**Dmel\CG6454 (Uncharacterized protein, isoform C), Drosophila melanogaster [Q8IMW9]**

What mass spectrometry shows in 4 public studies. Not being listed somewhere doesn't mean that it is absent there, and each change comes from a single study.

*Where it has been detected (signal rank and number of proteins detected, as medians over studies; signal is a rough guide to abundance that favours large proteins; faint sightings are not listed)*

• head | rank 2600 of 5800 (2 studies, 2500 to 2700)
• prepupa | rank 4300 of 6900 (1 study)

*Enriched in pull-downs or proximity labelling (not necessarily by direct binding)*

• immunoprecipitates from synaptosome preparations of adult Drosophila melanogaster heads | anti-BRP immunoprecipitation vs IgG control | 7.8× (n=4)